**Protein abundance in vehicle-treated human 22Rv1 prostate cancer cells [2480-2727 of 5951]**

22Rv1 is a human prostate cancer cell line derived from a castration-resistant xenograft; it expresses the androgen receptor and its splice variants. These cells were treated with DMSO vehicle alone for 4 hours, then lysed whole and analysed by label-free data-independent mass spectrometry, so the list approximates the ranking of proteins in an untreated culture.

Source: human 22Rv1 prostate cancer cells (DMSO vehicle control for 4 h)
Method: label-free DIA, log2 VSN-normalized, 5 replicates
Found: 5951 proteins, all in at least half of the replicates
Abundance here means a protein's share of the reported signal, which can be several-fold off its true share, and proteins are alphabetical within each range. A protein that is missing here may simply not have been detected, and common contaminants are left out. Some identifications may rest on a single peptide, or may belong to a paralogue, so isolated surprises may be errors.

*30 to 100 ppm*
{"gene name": "ACTR1B", "description": "Beta-centractin"}
{"gene name": "ADNP", "description": "Activity-dependent neuroprotector homeobox protein"}
{"gene name": "AFG2A", "description": "ATPase family gene 2 protein homolog A"}
{"gene name": "AGAP3", "description": "Arf-GAP with GTPase, ANK repeat and PH domain-containing protein 3"}
{"gene name": "AKAP17A", "description": "A-kinase anchor protein 17A"}
{"gene name": "ANKHD1", "description": "Ankyrin repeat and KH domain-containing protein 1"}
{"gene name": "ANKRD30BL", "description": "Putative ankyrin repeat domain-containing protein 30B-like"}
{"gene name": "ANXA6", "description": "Annexin A6"}
{"gene name": "AP2A2", "description": "AP-2 complex subunit alpha-2"}
{"gene name": "AP3B1", "description": "AP-3 complex subunit beta-1"}
{"gene name": "AP3D1", "description": "AP-3 complex subunit delta-1"}
{"gene name": "AQR", "description": "RNA helicase aquarius"}
{"gene name": "ARFGAP2", "description": "ADP-ribosylation factor GTPase-activating protein 2"}
{"gene name": "ARFGAP3", "description": "ADP-ribosylation factor GTPase-activating protein 3"}
{"gene name": "ARHGEF1", "description": "Rho guanine nucleotide exchange factor 1"}
{"gene name": "ARHGEF16", "description": "Rho guanine nucleotide exchange factor 16"}
{"gene name": "ASH2L", "description": "Set1/Ash2 histone methyltransferase complex subunit ASH2"}
{"gene name": "ATAD3B", "description": "ATPase family AAA domain-containing protein 3B"}
{"gene name": "ATP5F1E/ATP5F1EP2", "description": "ATP synthase F(1) complex subunit epsilon, mitochondrial"}
{"gene name": "ATP6AP2", "description": "Renin receptor"}
{"gene name": "ATP6V0A2", "description": "V-type proton ATPase 116 kDa subunit a 2"}
{"gene name": "BCKDHA", "description": "2-oxoisovalerate dehydrogenase subunit alpha, mitochondrial"}
{"gene name": "BRD8", "description": "Bromodomain-containing protein 8"}
{"gene name": "C11orf98", "description": "Uncharacterized protein C11orf98"}
{"gene name": "CCZ1B/CCZ1", "description": "Vacuolar fusion protein CCZ1 homolog B"}
{"gene name": "CDC40", "description": "Pre-mRNA-processing factor 17"}
{"gene name": "CDK5", "description": "Cyclin-dependent kinase 5"}
{"gene name": "CDKAL1", "description": "Threonylcarbamoyladenosine tRNA methylthiotransferase"}
{"gene name": "CDKN1A", "description": "Cyclin-dependent kinase inhibitor 1"}
{"gene name": "CDKN2AIPNL", "description": "CDKN2AIP N-terminal-like protein"}
{"gene name": "CENPB", "description": "Major centromere autoantigen B"}
{"gene name": "CEPT1", "description": "Choline/ethanolaminephosphotransferase 1"}
{"gene name": "CHAF1A", "description": "Chromatin assembly factor 1 subunit A"}
{"gene name": "CHDH", "description": "Choline dehydrogenase, mitochondrial"}
{"gene name": "CLEC16A", "description": "Protein CLEC16A"}
{"gene name": "CLIC4", "description": "Chloride intracellular channel protein 4"}
{"gene name": "CNOT9", "description": "CCR4-NOT transcription complex subunit 9"}
{"gene name": "COG7", "description": "Conserved oligomeric Golgi complex subunit 7"}
{"gene name": "COG8", "description": "Conserved oligomeric Golgi complex subunit 8"}
{"gene name": "COMMD2", "description": "COMM domain-containing protein 2"}
{"gene name": "COX7C", "description": "Cytochrome c oxidase subunit 7C, mitochondrial"}
{"gene name": "CPSF3", "description": "Cleavage and polyadenylation specificity factor subunit 3"}
{"gene name": "CSNK1D", "description": "Casein kinase I isoform delta"}
{"gene name": "DCAF7", "description": "DDB1- and CUL4-associated factor 7"}
{"gene name": "DDX10", "description": "Probable ATP-dependent RNA helicase DDX10"}
{"gene name": "DDX24", "description": "ATP-dependent RNA helicase DDX24"}
{"gene name": "DDX41", "description": "Probable ATP-dependent RNA helicase DDX41"}
{"gene name": "DHPS", "description": "Deoxyhypusine synthase"}
{"gene name": "DHX37", "description": "Probable ATP-dependent RNA helicase DHX37"}
{"gene name": "DNAJB11", "description": "DnaJ homolog subfamily B member 11"}
{"gene name": "DNAJB12", "description": "DnaJ homolog subfamily B member 12"}
{"gene name": "DNAJC19", "description": "Mitochondrial import inner membrane translocase subunit TIM14"}
{"gene name": "DNAJC3", "description": "DnaJ homolog subfamily C member 3"}
{"gene name": "DNAJC30", "description": "DnaJ homolog subfamily C member 30, mitochondrial"}
{"gene name": "DUSP23", "description": "Dual specificity protein phosphatase 23"}
{"gene name": "DYNC1I2", "description": "Cytoplasmic dynein 1 intermediate chain 2"}
{"gene name": "DYNC2H1", "description": "Cytoplasmic dynein 2 heavy chain 1"}
{"gene name": "EEFSEC", "description": "Selenocysteine-specific elongation factor"}
{"gene name": "ELMOD2", "description": "ELMO domain-containing protein 2"}
{"gene name": "ENDOG", "description": "Endonuclease G, mitochondrial"}
{"gene name": "EPCAM", "description": "Epithelial cell adhesion molecule"}
{"gene name": "ERG28", "description": "Ergosterol biosynthetic protein 28 homolog"}
{"gene name": "ESF1", "description": "ESF1 homolog"}
{"gene name": "ESRP1", "description": "Epithelial splicing regulatory protein 1"}
{"gene name": "EXOSC3", "description": "Exosome complex component RRP40"}
{"gene name": "FAM50A", "description": "Protein FAM50A"}
{"gene name": "FAR2", "description": "Fatty acyl-CoA reductase 2"}
{"gene name": "FKBP8", "description": "Peptidyl-prolyl cis-trans isomerase FKBP8"}
{"gene name": "FNBP1L", "description": "Formin-binding protein 1-like"}
{"gene name": "FUCA2", "description": "Plasma alpha-L-fucosidase"}
{"gene name": "GAK", "description": "Cyclin-G-associated kinase"}
{"gene name": "GALK1", "description": "Galactokinase"}
{"gene name": "GALNT1", "description": "Polypeptide N-acetylgalactosaminyltransferase 1"}
{"gene name": "GBE1", "description": "1,4-alpha-glucan-branching enzyme"}
{"gene name": "GEMIN4", "description": "Gem-associated protein 4"}
{"gene name": "GET4", "description": "Golgi to ER traffic protein 4 homolog"}
{"gene name": "GGA1", "description": "ADP-ribosylation factor-binding protein GGA1"}
{"gene name": "GINS2", "description": "DNA replication complex GINS protein PSF2"}
{"gene name": "GINS4", "description": "DNA replication complex GINS protein SLD5"}
{"gene name": "GLYR1", "description": "Cytokine-like nuclear factor N-PAC"}
{"gene name": "GSK3B", "description": "Glycogen synthase kinase-3 beta"}
{"gene name": "HIGD1A", "description": "HIG1 domain family member 1A, mitochondrial"}
{"gene name": "HIKESHI", "description": "Protein Hikeshi"}
{"gene name": "HINT2", "description": "Adenosine 5'-monophosphoramidase HINT2"}
{"gene name": "HINT3", "description": "Adenosine 5'-monophosphoramidase HINT3"}
{"gene name": "HMBS", "description": "Porphobilinogen deaminase"}
{"gene name": "IAH1", "description": "Isoamyl acetate-hydrolyzing esterase 1 homolog"}
{"gene name": "IGBP1", "description": "Immunoglobulin-binding protein 1"}
{"gene name": "IGF2BP2", "description": "Insulin-like growth factor 2 mRNA-binding protein 2"}
{"gene name": "INTS1", "description": "Integrator complex subunit 1"}
{"gene name": "IPO8", "description": "Importin-8"}
{"gene name": "IST1", "description": "IST1 homolog"}
{"gene name": "ISY1", "description": "Pre-mRNA-splicing factor ISY1 homolog"}
{"gene name": "IWS1", "description": "Protein IWS1 homolog"}
{"gene name": "KIF1A", "description": "Kinesin-like protein KIF1A"}
{"gene name": "KNSTRN", "description": "Small kinetochore-associated protein"}
{"gene name": "KPNA3", "description": "Importin subunit alpha-4"}
{"gene name": "KRI1", "description": "Protein KRI1 homolog"}
{"gene name": "LAMTOR1", "description": "Ragulator complex protein LAMTOR1"}
{"gene name": "LCLAT1", "description": "Lysocardiolipin acyltransferase 1"}
{"gene name": "LIN7C", "description": "Protein lin-7 homolog C"}
{"gene name": "LYRM7", "description": "Complex III assembly factor LYRM7"}
{"gene name": "M6PR", "description": "Cation-dependent mannose-6-phosphate receptor"}
{"gene name": "MACROH2A2", "description": "Core histone macro-H2A.2"}
{"gene name": "MAD1L1", "description": "Mitotic spindle assembly checkpoint protein MAD1"}
{"gene name": "MAGEA8", "description": "Melanoma-associated antigen 8"}
{"gene name": "MAK16", "description": "Protein MAK16 homolog"}
{"gene name": "MAP1S", "description": "Microtubule-associated protein 1S"}
{"gene name": "MAP2K2", "description": "Dual specificity mitogen-activated protein kinase kinase 2"}
{"gene name": "MAPK14", "description": "Mitogen-activated protein kinase 14"}
{"gene name": "MAPK3", "description": "Mitogen-activated protein kinase 3"}
{"gene name": "MEAF6", "description": "Chromatin modification-related protein MEAF6"}
{"gene name": "METAP2", "description": "Methionine aminopeptidase 2"}
{"gene name": "METTL13", "description": "eEF1A lysine and N-terminal methyltransferase"}
{"gene name": "MFAP1", "description": "Microfibrillar-associated protein 1"}
{"gene name": "MGAT2", "description": "Alpha-1,6-mannosyl-glycoprotein 2-beta-N-acetylglucosaminyltransferase"}
{"gene name": "MLH1", "description": "DNA mismatch repair protein Mlh1"}
{"gene name": "MMGT1", "description": "ER membrane protein complex subunit 5"}
{"gene name": "MOB1B", "description": "MOB kinase activator 1B"}
{"gene name": "MPV17L2", "description": "Mpv17-like protein 2"}
{"gene name": "MRPL27", "description": "Large ribosomal subunit protein bL27m"}
{"gene name": "MRPL33", "description": "Large ribosomal subunit protein bL33m"}
{"gene name": "MRPS2", "description": "Small ribosomal subunit protein uS2m"}
{"gene name": "MRPS24", "description": "Small ribosomal subunit protein uS3m"}
{"gene name": "MRPS25", "description": "Small ribosomal subunit protein mS25"}
{"gene name": "MT-ATP8", "description": "ATP synthase F(0) complex subunit 8"}
{"gene name": "MT-ND2", "description": "NADH-ubiquinone oxidoreductase chain 2"}
{"gene name": "MTA3", "description": "Metastasis-associated protein MTA3"}
{"gene name": "MTX1", "description": "Metaxin-1"}
{"gene name": "MYO1D", "description": "Unconventional myosin-Id"}
{"gene name": "NAGK", "description": "N-acetyl-D-glucosamine kinase"}
{"gene name": "NALF2", "description": "NALCN channel auxiliary factor 2"}
{"gene name": "NARS2", "description": "Asparaginyl-tRNA synthetase"}
{"gene name": "NDUFA12", "description": "NADH dehydrogenase [ubiquinone] 1 alpha subcomplex subunit 12"}
{"gene name": "NDUFA6", "description": "NADH dehydrogenase [ubiquinone] 1 alpha subcomplex subunit 6"}
{"gene name": "NDUFAF1", "description": "Complex I intermediate-associated protein 30, mitochondrial"}
{"gene name": "NDUFC2", "description": "NADH dehydrogenase [ubiquinone] 1 subunit C2"}
{"gene name": "NEDD1", "description": "Protein NEDD1"}
{"gene name": "NEU4", "description": "Sialidase-4"}
{"gene name": "NFYB", "description": "Nuclear transcription factor Y subunit beta"}
{"gene name": "NHP2", "description": "H/ACA ribonucleoprotein complex subunit 2"}
{"gene name": "NIF3L1", "description": "NIF3-like protein 1"}
{"gene name": "NIFK", "description": "MKI67 FHA domain-interacting nucleolar phosphoprotein"}
{"gene name": "NIT1", "description": "Deaminated glutathione amidase"}
{"gene name": "NMT1", "description": "Glycylpeptide N-tetradecanoyltransferase 1"}
{"gene name": "NOA1", "description": "Nitric oxide-associated protein 1"}
{"gene name": "NOL6", "description": "Nucleolar protein 6"}
{"gene name": "NRF1", "description": "Nuclear respiratory factor 1"}
{"gene name": "NT5C2", "description": "Cytosolic purine 5'-nucleotidase"}
{"gene name": "NVL", "description": "Nuclear valosin-containing protein-like"}
{"gene name": "OGA", "description": "Protein O-GlcNAcase"}
{"gene name": "OSGEPL1", "description": "tRNA N6-adenosine threonylcarbamoyltransferase, mitochondrial"}
{"gene name": "PANK4", "description": "4'-phosphopantetheine phosphatase"}
{"gene name": "PCYT2", "description": "Ethanolamine-phosphate cytidylyltransferase"}
{"gene name": "PDCD4", "description": "Programmed cell death protein 4"}
{"gene name": "PDHX", "description": "Pyruvate dehydrogenase protein X component, mitochondrial"}
{"gene name": "PEX5", "description": "Peroxisomal targeting signal 1 receptor"}
{"gene name": "PFDN1", "description": "Prefoldin subunit 1"}
{"gene name": "PHAX", "description": "Phosphorylated adapter RNA export protein"}
{"gene name": "PHKB", "description": "Phosphorylase b kinase regulatory subunit beta"}
{"gene name": "PIGS", "description": "GPI-anchor transamidase component PIGS"}
{"gene name": "PKMYT1", "description": "Membrane-associated tyrosine- and threonine-specific cdc2-inhibitory kinase"}
{"gene name": "PKN2", "description": "Serine/threonine-protein kinase N2"}
{"gene name": "PLCH1", "description": "1-phosphatidylinositol 4,5-bisphosphate phosphodiesterase eta-1"}
{"gene name": "PMS1", "description": "PMS1 protein homolog 1"}
{"gene name": "PMS2", "description": "Mismatch repair endonuclease PMS2"}
{"gene name": "POLE", "description": "DNA polymerase epsilon catalytic subunit A"}
{"gene name": "POLE4", "description": "DNA polymerase epsilon subunit 4"}
{"gene name": "POLR1E", "description": "DNA-directed RNA polymerase I subunit RPA49"}
{"gene name": "POM121C", "description": "Nuclear envelope pore membrane protein POM 121C"}
{"gene name": "POTEE", "description": "POTE ankyrin domain family member E"}
{"gene name": "PPAN", "description": "Suppressor of SWI4 1 homolog"}
{"gene name": "PPIL3", "description": "Peptidyl-prolyl cis-trans isomerase-like 3"}
{"gene name": "PPP1CB", "description": "Serine/threonine-protein phosphatase PP1-beta catalytic subunit"}
{"gene name": "PREX2", "description": "Phosphatidylinositol 3,4,5-trisphosphate-dependent Rac exchanger 2 protein"}
{"gene name": "PRIM1", "description": "DNA primase small subunit"}
{"gene name": "PRKACB", "description": "cAMP-dependent protein kinase catalytic subunit beta"}
{"gene name": "PRKCD", "description": "Protein kinase C delta type"}
{"gene name": "PTPN23", "description": "Tyrosine-protein phosphatase non-receptor type 23"}
{"gene name": "PTRH2", "description": "Peptidyl-tRNA hydrolase 2, mitochondrial"}
{"gene name": "PTRHD1", "description": "Putative peptidyl-tRNA hydrolase PTRHD1"}
{"gene name": "PUM2", "description": "Pumilio homolog 2"}
{"gene name": "PWP2", "description": "Periodic tryptophan protein 2 homolog"}
{"gene name": "QSOX2", "description": "Sulfhydryl oxidase 2"}
{"gene name": "RAB12", "description": "Ras-related protein Rab-12"}
{"gene name": "RAB24", "description": "Ras-related protein Rab-24"}
{"gene name": "RAB35", "description": "Ras-related protein Rab-35"}
{"gene name": "RABL3", "description": "Rab-like protein 3"}
{"gene name": "RACGAP1", "description": "Rac GTPase-activating protein 1"}
{"gene name": "RAD18", "description": "E3 ubiquitin-protein ligase RAD18"}
{"gene name": "RBM15", "description": "RNA-binding protein 15"}
{"gene name": "RBM27", "description": "RNA-binding protein 27"}
{"gene name": "RBMY1B/RBMY1E/RBMY1D", "description": "RNA-binding motif protein, Y chromosome, family 1 member B"}
{"gene name": "REXO2", "description": "Oligoribonuclease, mitochondrial"}
{"gene name": "RLIG1", "description": "RNA ligase 1"}
{"gene name": "RPLP1", "description": "Large ribosomal subunit protein P1"}
{"gene name": "RPS4Y1", "description": "Small ribosomal subunit protein eS4, Y isoform 1"}
{"gene name": "RRP1B", "description": "Ribosomal RNA processing protein 1 homolog B"}
{"gene name": "RSRC2", "description": "Arginine/serine-rich coiled-coil protein 2"}
{"gene name": "RSU1", "description": "Ras suppressor protein 1"}
{"gene name": "RUFY1", "description": "RUN and FYVE domain-containing protein 1"}
{"gene name": "RWDD1", "description": "RWD domain-containing protein 1"}
{"gene name": "SCG3", "description": "Secretogranin-3"}
{"gene name": "SCPEP1", "description": "Retinoid-inducible serine carboxypeptidase"}
{"gene name": "SEC61B", "description": "Protein transport protein Sec61 subunit beta"}
{"gene name": "SLC16A3", "description": "Monocarboxylate transporter 4"}
{"gene name": "SLC1A4", "description": "Neutral amino acid transporter A"}
{"gene name": "SLC25A12", "description": "Electrogenic aspartate/glutamate antiporter SLC25A12, mitochondrial"}
{"gene name": "SLC9A1", "description": "Sodium/hydrogen exchanger 1"}
{"gene name": "SMARCA2", "description": "SWI/SNF-related matrix-associated actin-dependent regulator of chromatin subfamily A member 2"}
{"gene name": "SNAP29", "description": "Synaptosomal-associated protein 29"}
{"gene name": "SNAPIN", "description": "SNARE-associated protein Snapin"}
{"gene name": "SRRM1", "description": "Serine/arginine repetitive matrix protein 1"}
{"gene name": "SRSF8", "description": "Serine/arginine-rich splicing factor 8"}
{"gene name": "STAG2", "description": "Cohesin subunit SA-2"}
{"gene name": "STEAP2", "description": "Metalloreductase STEAP2"}
{"gene name": "STX6", "description": "Syntaxin-6"}
{"gene name": "STXBP2", "description": "Syntaxin-binding protein 2"}
{"gene name": "SUN1", "description": "SUN domain-containing protein 1"}
{"gene name": "SUN2", "description": "SUN domain-containing protein 2"}
{"gene name": "SYMPK", "description": "Symplekin"}
{"gene name": "SYNJ2BP", "description": "Synaptojanin-2-binding protein"}
{"gene name": "TACC3", "description": "Transforming acidic coiled-coil-containing protein 3"}
{"gene name": "TAGLN3", "description": "Transgelin-3"}
{"gene name": "TAOK1", "description": "Serine/threonine-protein kinase TAO1"}
{"gene name": "TBL1XR1", "description": "F-box-like/WD repeat-containing protein TBL1XR1"}
{"gene name": "THYN1", "description": "Thymocyte nuclear protein 1"}
{"gene name": "TIMM22", "description": "Mitochondrial import inner membrane translocase subunit Tim22"}
{"gene name": "TIPRL", "description": "TIP41-like protein"}
{"gene name": "TK1", "description": "Thymidine kinase, cytosolic"}
{"gene name": "TMEM11", "description": "Transmembrane protein 11, mitochondrial"}
{"gene name": "TMEM14C", "description": "Transmembrane protein 14C"}
{"gene name": "TMEM209", "description": "Transmembrane protein 209"}
{"gene name": "TMUB1", "description": "Transmembrane and ubiquitin-like domain-containing protein 1"}
{"gene name": "TOM1L1", "description": "TOM1-like protein 1"}
{"gene name": "TOMM5", "description": "Mitochondrial import receptor subunit TOM5 homolog"}
{"gene name": "TRIM36", "description": "E3 ubiquitin-protein ligase TRIM36"}
{"gene name": "UBE2D2", "description": "Ubiquitin-conjugating enzyme E2 D2"}
{"gene name": "UBQLN4", "description": "Ubiquilin-4"}
{"gene name": "UBXN7", "description": "UBX domain-containing protein 7"}
{"gene name": "USP47", "description": "Ubiquitin carboxyl-terminal hydrolase 47"}
{"gene name": "UTP14A", "description": "U3 small nucleolar RNA-associated protein 14 homolog A"}
{"gene name": "UTP15", "description": "U3 small nucleolar RNA-associated protein 15 homolog"}
{"gene name": "WDR5", "description": "WD repeat-containing protein 5"}
{"gene name": "WDR6", "description": "tRNA (34-2'-O)-methyltransferase regulator WDR6"}
{"gene name": "WDR82", "description": "WD repeat-containing protein 82"}
{"gene name": "XPNPEP3", "description": "Xaa-Pro aminopeptidase 3"}
{"gene name": "YIPF4", "description": "Protein YIPF4"}